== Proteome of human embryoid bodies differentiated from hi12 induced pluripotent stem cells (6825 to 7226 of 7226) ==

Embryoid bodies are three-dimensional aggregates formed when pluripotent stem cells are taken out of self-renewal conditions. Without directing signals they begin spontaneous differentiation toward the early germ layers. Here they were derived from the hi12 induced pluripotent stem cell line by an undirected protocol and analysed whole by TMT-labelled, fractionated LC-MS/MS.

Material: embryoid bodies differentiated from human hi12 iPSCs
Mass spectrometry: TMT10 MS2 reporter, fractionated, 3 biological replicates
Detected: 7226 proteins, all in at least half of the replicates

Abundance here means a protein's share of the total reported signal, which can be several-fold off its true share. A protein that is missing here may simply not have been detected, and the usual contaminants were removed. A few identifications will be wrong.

TRMU [O75648]: 5.6 ppm; RNF13 [O43567]: 5.6 ppm; METTL17 [Q9H7H0]: 5.5 ppm; CPXM1 [Q96SM3]: 5.5 ppm; EID2 [Q8N6I1]: 5.5 ppm; GSK3A [P49840]: 5.5 ppm; ZBTB10 [Q96DT7]: 5.5 ppm; CDH3 [P22223]: 5.5 ppm; CDC26 [Q8NHZ8]: 5.5 ppm; SCARB1 [Q8WTV0]: 5.4 ppm; TLCD3A [Q8TBR7]: 5.4 ppm; KCNMA1 [A0A1W2PQK5]: 5.4 ppm; NOCT [Q9UK39]: 5.4 ppm; METAP1D [Q6UB28]: 5.4 ppm; GPR108 [Q9NPR9]: 5.4 ppm; ZNF865 [P0CJ78]: 5.3 ppm.
ANKRD52 [Q8NB46]: 5.3 ppm; SLC1A1 [P43005]: 5.3 ppm; METTL8 [Q9H825]: 5.3 ppm; RUNDC1 [Q96C34]: 5.3 ppm; ICE1 [Q9Y2F5]: 5.3 ppm; AKAP10 [O43572]: 5.3 ppm; DEF8 [Q6ZN54]: 5.3 ppm; CHMP4C [Q96CF2]: 5.3 ppm; RUNX1T1/CBFA2T3 [Q06455]: 5.2 ppm; ELF1 [P32519]: 5.2 ppm; EEF1AKMT4/EEF1AKMT4-ECE2 [P0DPD7]: 5.2 ppm; AP4B1 [Q9Y6B7]: 5.2 ppm; PROSER2 [Q86WR7]: 5.2 ppm; GYPC [P04921]: 5.1 ppm; LYSMD2 [Q8IV50]: 5.1 ppm; PARD3B [Q8TEW8]: 5.1 ppm.
ALKBH7 [Q9BT30]: 5.1 ppm; PHF12 [Q96QT6]: 5.1 ppm; LZTS1 [Q9Y250]: 5.1 ppm; HOMEZ [Q8IX15]: 5.1 ppm; C1orf50 [Q9BV19]: 5.1 ppm; SFXN4 [Q6P4A7]: 5.1 ppm; MRPS11 [P82912]: 5.1 ppm; AP4E1 [Q9UPM8]: 5.1 ppm; VEZF1 [Q14119]: 5.1 ppm; ETV3 [P41162]: 5 ppm; SLC30A7 [Q8NEW0]: 5 ppm; DNAJA4 [Q8WW22]: 5 ppm; MTRES1 [Q9P0P8]: 5 ppm; ASB1 [Q9Y576]: 5 ppm; IFT20 [Q8IY31]: 5 ppm; UBP1 [Q9NZI7]: 5 ppm.
MUL1 [Q969V5]: 5 ppm; RMND5B [Q96G75]: 5 ppm; LIAT1 [Q6ZQX7]: 4.9 ppm; TCEAL8 [Q8IYN2]: 4.9 ppm; SSH1 [Q8WYL5]: 4.9 ppm; RNF170 [Q96K19]: 4.9 ppm; C1orf43 [Q9BWL3]: 4.9 ppm; KCNAB2 [Q13303]: 4.9 ppm; FASTKD3 [Q14CZ7]: 4.9 ppm; CLK1 [P49759]: 4.9 ppm; NUBP2 [Q9Y5Y2]: 4.9 ppm; DENND5A [Q6IQ26]: 4.9 ppm; SAMD9 [Q5K651]: 4.9 ppm; UPRT [Q96BW1]: 4.8 ppm; DGCR2 [P98153]: 4.8 ppm; NME3 [Q13232]: 4.8 ppm.
KMT2C [Q8NEZ4]: 4.8 ppm; LARP6 [Q9BRS8]: 4.8 ppm; DXO [O77932]: 4.8 ppm; KATNAL1 [Q9BW62]: 4.8 ppm; OIP5 [O43482]: 4.8 ppm; SGCB [Q16585]: 4.8 ppm; CFAP97 [Q9P2B7]: 4.7 ppm; FZD2 [Q14332]: 4.7 ppm; CXXC5 [Q7LFL8]: 4.7 ppm; IRF6 [O14896]: 4.7 ppm; PTRH1 [Q86Y79]: 4.7 ppm; PLPPR3 [Q6T4P5]: 4.7 ppm; FAR2 [Q96K12]: 4.6 ppm; ACADS [P16219]: 4.6 ppm; FBXO31 [Q5XUX0]: 4.6 ppm; FZD6 [O60353]: 4.6 ppm.
RFWD3 [Q6PCD5]: 4.6 ppm; PLCXD1 [Q9NUJ7]: 4.6 ppm; TBL1X [O60907]: 4.6 ppm; CABLES1 [Q8TDN4]: 4.6 ppm; SLC43A1 [O75387]: 4.6 ppm; APBA1 [Q02410]: 4.5 ppm; GGT1/GGT3P/GGT2P [P19440]: 4.5 ppm; SDHAF3 [Q9NRP4]: 4.5 ppm; MRM1 [Q6IN84]: 4.5 ppm; PRKCE/PRKCH [Q02156]: 4.5 ppm; CDKN1B [P46527]: 4.5 ppm; CYP27A1 [Q02318]: 4.4 ppm; DOCK9 [Q9BZ29]: 4.4 ppm; CNTFR [P26992]: 4.4 ppm; LRRC14 [Q15048]: 4.4 ppm; MED9 [Q9NWA0]: 4.4 ppm.
IL13RA1 [P78552]: 4.4 ppm; COBL [O75128]: 4.4 ppm; ATG10 [Q9H0Y0]: 4.3 ppm; SLC38A2 [Q96QD8]: 4.3 ppm; LATS1 [O95835]: 4.3 ppm; SBF2 [Q86WG5]: 4.3 ppm; R3HCC1L [Q7Z5L2]: 4.3 ppm; ENDOD1 [O94919]: 4.3 ppm; AP1S1 [P61966]: 4.2 ppm; VPS13B [Q7Z7G8]: 4.2 ppm; ENTPD5 [O75356]: 4.2 ppm; PRR5 [P85299]: 4.2 ppm; MIGA2 [Q7L4E1]: 4.2 ppm; ARHGAP4 [P98171]: 4.2 ppm; CYTH3 [O43739]: 4.2 ppm; GID4 [Q8IVV7]: 4.2 ppm.
BAHD1 [Q8TBE0]: 4.2 ppm; ANKRD27 [Q96NW4]: 4.2 ppm; PLEKHJ1 [Q9NW61]: 4.1 ppm; CEP112 [Q8N8E3]: 4.1 ppm; PPP1R12B [O60237]: 4.1 ppm; PPP1R14B [Q96C90]: 4.1 ppm; ALPK3 [Q96L96]: 4.1 ppm; UBE3B [Q7Z3V4]: 4.1 ppm; MTCL3 [Q5TF21]: 4.1 ppm; MOCOS [Q96EN8]: 4.1 ppm; IFT22 [Q9H7X7]: 4.1 ppm; CYP1B1 [Q16678]: 4.1 ppm; FUCA2 [Q9BTY2]: 4.1 ppm; UBE2B [P63146]: 4 ppm; RBKS [Q9H477]: 4 ppm; BMPR1A [P36894]: 4 ppm.
PRPH [P41219]: 4 ppm; SETD6 [Q8TBK2]: 4 ppm; TXNDC15 [Q96J42]: 4 ppm; FAM177A1 [Q8N128]: 4 ppm; HASPIN [Q8TF76]: 4 ppm; MTFR1L [Q9H019]: 4 ppm; MTURN [Q8N3F0]: 4 ppm, found in 2 of 3; EPB41L4B [Q9H329]: 4 ppm; COL15A1 [P39059]: 4 ppm; ACAP1 [Q15027]: 3.9 ppm; ENTPD4 [Q9Y227]: 3.9 ppm; ZNF691 [Q5VV52]: 3.9 ppm; ZNHIT1 [O43257]: 3.9 ppm; TCEAL2 [Q9H3H9]: 3.9 ppm; CGRRF1 [Q99675]: 3.9 ppm; SPIRE1 [Q08AE8]: 3.9 ppm.
ALPK2 [Q86TB3]: 3.9 ppm; ACOT8 [O14734]: 3.9 ppm; MAST1 [Q9Y2H9]: 3.9 ppm; CYB5R4 [Q7L1T6]: 3.9 ppm; POGK [Q9P215]: 3.9 ppm; AUH [Q13825]: 3.9 ppm; ZNF773/ZNF419/ZNF594 [Q6PK81]: 3.9 ppm; MMAA [Q8IVH4]: 3.9 ppm; KBTBD11 [O94819]: 3.8 ppm; FOXP4 [Q8IVH2]: 3.8 ppm; USP9Y [O00507]: 3.8 ppm; PTPRM [P28827]: 3.8 ppm; RBM41 [Q96IZ5]: 3.7 ppm; TTC9 [Q92623]: 3.7 ppm; ANKRD49 [Q8WVL7]: 3.7 ppm; PHKA2 [P46019]: 3.7 ppm.
IFI30 [P13284]: 3.7 ppm; CALB2 [P22676]: 3.7 ppm; TTL [Q8NG68]: 3.7 ppm; SLC5A3 [P53794]: 3.7 ppm; COX19 [Q49B96]: 3.7 ppm; TMEM256 [Q8N2U0]: 3.7 ppm; GTPBP8 [Q8N3Z3]: 3.6 ppm; PROCR [Q9UNN8]: 3.6 ppm; LRAT [O95237]: 3.6 ppm; IDH3G [P51553]: 3.6 ppm; EPC2 [Q52LR7]: 3.6 ppm; KIF18A [Q8NI77]: 3.6 ppm; FBH1 [Q8NFZ0]: 3.6 ppm; GMEB1 [Q9Y692]: 3.6 ppm; SCFD2 [Q8WU76]: 3.6 ppm; TRIML2 [Q8N7C3]: 3.5 ppm.
MMS22L [Q6ZRQ5]: 3.5 ppm; ATCAY [Q86WG3]: 3.5 ppm; CCDC120 [Q96HB5]: 3.5 ppm; CLEC3B [P05452]: 3.5 ppm; RAPGEF2 [Q9Y4G8]: 3.5 ppm; EDIL3 [O43854]: 3.5 ppm; BRWD3 [Q6RI45]: 3.4 ppm; CENPT [Q96BT3]: 3.4 ppm; HSPBAP1 [Q96EW2]: 3.4 ppm; AP1AR [Q63HQ0]: 3.4 ppm; GGT7 [Q9UJ14]: 3.4 ppm; TYSND1 [Q2T9J0]: 3.4 ppm; PLCG2 [P16885]: 3.4 ppm; ISOC2 [Q96AB3]: 3.4 ppm; GMPR [P36959]: 3.4 ppm, found in 2 of 3; SLC20A2 [Q08357]: 3.4 ppm.
NDOR1 [Q9UHB4]: 3.4 ppm; STYX [Q8WUJ0]: 3.3 ppm; GIPC2 [Q8TF65]: 3.3 ppm; TK2 [O00142]: 3.3 ppm; CASP9 [P55211]: 3.3 ppm; SPATA2 [Q9UM82]: 3.3 ppm; ITPRID2 [P28290]: 3.2 ppm; MAST4 [O15021]: 3.2 ppm; TTC31 [Q49AM3]: 3.2 ppm; PIK3CB [P42338]: 3.2 ppm; DNASE1L1 [P49184]: 3.2 ppm; FBXO3 [Q9UK99]: 3.2 ppm; CAV2 [P51636]: 3.2 ppm; LCK [P06239]: 3.2 ppm; DGCR6L/DGCR6 [Q9BY27]: 3.2 ppm; LIMK1 [P53667]: 3.2 ppm.
AEBP2 [Q6ZN18]: 3.2 ppm; PPP4R3B [Q5MIZ7]: 3.1 ppm; ST7 [Q9NRC1]: 3.1 ppm; NAA40 [Q86UY6]: 3.1 ppm; BLTP2 [Q14667]: 3.1 ppm; P2RX4 [Q99571]: 3.1 ppm; DIP2A [Q14689]: 3.1 ppm; SLC27A3 [Q5K4L6]: 3 ppm; CYSTM1 [Q9H1C7]: 3 ppm; PRKCZ [Q05513]: 3 ppm; CEP120 [Q8N960]: 3 ppm; PNPO [Q9NVS9]: 3 ppm; CHTF8 [P0CG13]: 3 ppm; R3HDM4 [Q96D70]: 3 ppm; ITM2B [Q9Y287]: 3 ppm; CARD19 [Q96LW7]: 3 ppm.
GARRE1 [O15063]: 3 ppm; SOX15 [O60248]: 2.9 ppm; RBL1 [P28749]: 2.9 ppm; CENPX [A8MT69]: 2.9 ppm; LY75 [O60449]: 2.9 ppm; MRPL42 [Q9Y6G3]: 2.9 ppm; FAM20B [O75063]: 2.9 ppm; CALB1 [P05937]: 2.9 ppm; ENGASE [Q8NFI3]: 2.8 ppm; PJA2 [O43164]: 2.8 ppm; R3HCC1 [Q9Y3T6]: 2.8 ppm; IDS [P22304]: 2.8 ppm; FXN [Q16595]: 2.8 ppm; INPP4A [Q96PE3]: 2.7 ppm; COX18 [Q8N8Q8]: 2.7 ppm; PLCD3 [Q8N3E9]: 2.7 ppm.
DPH1 [Q9BZG8]: 2.7 ppm; AVL9 [Q8NBF6]: 2.7 ppm; MDP1 [Q86V88]: 2.6 ppm; VMP1 [Q96GC9]: 2.6 ppm; POLL [Q9UGP5]: 2.6 ppm; PIF1 [Q9H611]: 2.6 ppm; DCAF6 [Q58WW2]: 2.6 ppm; LARGE2 [Q8N3Y3]: 2.6 ppm; TECPR1 [Q7Z6L1]: 2.6 ppm; STMN3 [Q9NZ72]: 2.6 ppm; CACUL1 [Q86Y37]: 2.5 ppm; EIF4EBP2 [Q13542]: 2.5 ppm; UGT8 [Q16880]: 2.5 ppm; SPATA13 [Q96N96]: 2.5 ppm; PRDM10 [Q9NQV6]: 2.4 ppm; NGRN [Q9NPE2]: 2.4 ppm.
WDR45B [Q5MNZ6]: 2.4 ppm; CENATAC [Q86UT8]: 2.4 ppm; VANGL1 [Q8TAA9]: 2.4 ppm; C8orf82 [Q6P1X6]: 2.4 ppm; SVIP [Q8NHG7]: 2.3 ppm; ALKBH4 [Q9NXW9]: 2.3 ppm; ZFP37 [Q9Y6Q3]: 2.2 ppm; C11orf54 [Q9H0W9]: 2.2 ppm; CLN6 [Q9NWW5]: 2.2 ppm; FMN2 [Q9NZ56]: 2.2 ppm; MPDU1 [O75352]: 2.2 ppm; DPF1 [Q92782]: 2.2 ppm; RAB3IL1 [Q8TBN0]: 2.2 ppm; TYRO3 [Q06418]: 2.2 ppm; ABCB8 [Q9NUT2]: 2.2 ppm; PAN2 [Q504Q3]: 2.1 ppm.
ST6GAL1 [P15907]: 2.1 ppm; MTIF3 [Q9H2K0]: 2.1 ppm; DHRS3 [O75911]: 2.1 ppm; EFR3B [Q9Y2G0]: 2.1 ppm; DTNB [O60941]: 2.1 ppm; GSKIP [Q9P0R6]: 2.1 ppm; SLC31A1 [O15431]: 2.1 ppm; TFPT [P0C1Z6]: 2 ppm; EPS8L1 [Q8TE68]: 2 ppm; CBR4 [Q8N4T8]: 2 ppm; CBLB [Q13191]: 2 ppm; TRIM38 [O00635]: 2 ppm; ALKBH1 [Q13686]: 1.9 ppm; ZNF800 [Q2TB10]: 1.9 ppm; Cofactor required for Sp1 transcriptional activation subunit 6 (A0A1W2PRB8): 1.9 ppm; GEMIN7 [Q9H840]: 1.9 ppm.
LRRC20 [Q8TCA0]: 1.9 ppm; ERICH1 [Q86X53]: 1.9 ppm; SLC15A4 [Q8N697]: 1.8 ppm; DVL3 [Q92997]: 1.8 ppm; ARMC5 [Q96C12]: 1.8 ppm; DDX11 [Q96FC9]: 1.8 ppm; AMDHD2 [Q9Y303]: 1.8 ppm, found in 2 of 3; PXDC1 [Q5TGL8]: 1.8 ppm; ILRUN [Q9H6K1]: 1.8 ppm; SNX16 [P57768]: 1.8 ppm; SEMA3C [Q99985]: 1.8 ppm; MVB12A [Q96EY5]: 1.8 ppm; FLT1 [P17948]: 1.8 ppm; COX11 [Q9Y6N1]: 1.8 ppm; PHETA2 [Q6ICB4]: 1.8 ppm; CKS1B [P61024]: 1.7 ppm.
ARNT [P27540]: 1.7 ppm; GJC1 [P36383]: 1.7 ppm; TMEM63A [O94886]: 1.7 ppm; RNF168 [Q8IYW5]: 1.7 ppm; CA8 [P35219]: 1.7 ppm; RAB28 [P51157]: 1.7 ppm; TBC1D31 [Q96DN5]: 1.7 ppm; EEIG2 [Q5T8I3]: 1.7 ppm; GLRX [P35754]: 1.6 ppm; SEMA4B [Q9NPR2]: 1.6 ppm; RNF126 [Q9BV68]: 1.6 ppm; RAB27A [P51159]: 1.6 ppm; SNX13 [Q9Y5W8]: 1.6 ppm, found in 2 of 3; TOR3A [Q9H497]: 1.6 ppm; C4B/C4A [P0C0L5]: 1.6 ppm; PCDHGB4 [Q9UN71]: 1.6 ppm.
CLK2 [P49760]: 1.6 ppm; ARHGAP32/ARHGAP33 [A7KAX9]: 1.6 ppm; SLC7A6 [Q92536]: 1.6 ppm; STEAP3 [Q658P3]: 1.6 ppm; PRKAB1 [Q9Y478]: 1.5 ppm; CPEB4 [Q17RY0]: 1.5 ppm; EIF4EBP1 [Q13541]: 1.5 ppm; RHOF [Q9HBH0]: 1.5 ppm; STING1 [Q86WV6]: 1.5 ppm; ZDHHC6 [Q9H6R6]: 1.5 ppm; DENND2A [Q9ULE3]: 1.5 ppm; FIG4 [Q92562]: 1.4 ppm; PPP1R17 [O96001]: 1.4 ppm; FBXL15 [Q9H469]: 1.4 ppm; ERCC8 [Q13216]: 1.4 ppm; PHKA1 [P46020]: 1.4 ppm.
PDGFRA [P16234]: 1.4 ppm; SMARCD3 [Q6STE5]: 1.4 ppm; IFT56 [A0AVF1]: 1.4 ppm; DPY19L3 [Q6ZPD9]: 1.4 ppm; UBTD2 [Q8WUN7]: 1.4 ppm; TUBGCP4 [Q9UGJ1]: 1.4 ppm; MAGI2 [Q86UL8]: 1.4 ppm; NECTIN1 [Q15223]: 1.3 ppm; NDFIP1 [Q9BT67]: 1.3 ppm; PLEKHA4 [Q9H4M7]: 1.3 ppm; PMAIP1 [Q13794]: 1.3 ppm; ADAMTSL4 [Q6UY14]: 1.3 ppm; USP40 [Q9NVE5]: 1.3 ppm; RUNX2/RUNX3 [Q13950]: 1.3 ppm; PDP2 [Q9P2J9]: 1.3 ppm; COX6A1 [P12074]: 1.3 ppm.
NRDE2 [Q9H7Z3]: 1.3 ppm; TINAGL1 [Q9GZM7]: 1.2 ppm; PLEKHA8 [Q96JA3]: 1.2 ppm; CCDC134 [Q9H6E4]: 1.2 ppm; BBS9 [Q3SYG4]: 1.2 ppm; DCAF10 [Q5QP82]: 1.2 ppm; FCHSD2 [O94868]: 1.2 ppm; TMEM115 [Q12893]: 1.2 ppm; PLCB1 [Q9NQ66]: 1.1 ppm; ACOT11 [Q8WXI4]: 1.1 ppm; ITPR1 [Q14643]: 1.1 ppm; FIRRM [Q9NSG2]: 1.1 ppm; HECW1 [Q76N89]: 1.1 ppm; URM1 [Q9BTM9]: 1.1 ppm; GPC3 [P51654]: 1.1 ppm; ZNF202 [O95125]: 1.1 ppm.
SNAPC2 [Q13487]: 1 ppm; FANCG [O15287]: 1 ppm; SMYD2 [Q9NRG4]: 1 ppm; GATM [P50440]: 1 ppm; ANKRD44 [Q8N8A2]: 1 ppm; ATP5ME [P56385]: 1 ppm; HDHD3 [Q9BSH5]: 0.97 ppm; VGF [O15240]: 0.95 ppm; L3HYPDH [Q96EM0]: 0.9 ppm; AXIN1 [O15169]: 0.89 ppm; SHISA2 [Q6UWI4]: 0.88 ppm; ZBTB40 [Q9NUA8]: 0.88 ppm; GALNT4 [Q8N4A0]: 0.84 ppm; SLC26A6 [Q9BXS9]: 0.83 ppm, found in 2 of 3; STON1 [Q9Y6Q2]: 0.81 ppm; NAAA [Q02083]: 0.74 ppm, found in 2 of 3.
KDF1 [Q8NAX2]: 0.73 ppm; HGSNAT [Q68CP4]: 0.73 ppm; IDO1 [P14902]: 0.68 ppm; ZNF174 [Q15697]: 0.68 ppm; TBC1D7 [Q9P0N9]: 0.63 ppm; MCEE [Q96PE7]: 0.62 ppm, found in 2 of 3; MLKL [Q8NB16]: 0.59 ppm; RAD1 [O60671]: 0.57 ppm, found in 2 of 3; CDC45 [O75419]: 0.52 ppm, found in 2 of 3; CEP68 [Q76N32]: 0.51 ppm, found in 2 of 3; LAMTOR4 [Q0VGL1]: 0.5 ppm, found in 2 of 3; FEM1A [Q9BSK4]: 0.47 ppm, found in 2 of 3; RNF149 [Q8NC42]: 0.37 ppm, found in 2 of 3; TTC12 [Q9H892]: 0.35 ppm, found in 2 of 3; KCTD5 [Q9NXV2]: 0.33 ppm, found in 2 of 3; FAM241B [Q96D05]: 0.26 ppm, found in 2 of 3.
HSPB7 [Q9UBY9]: 0.26 ppm, found in 2 of 3; CHMP6 [Q96FZ7]: 0.23 ppm, found in 2 of 3.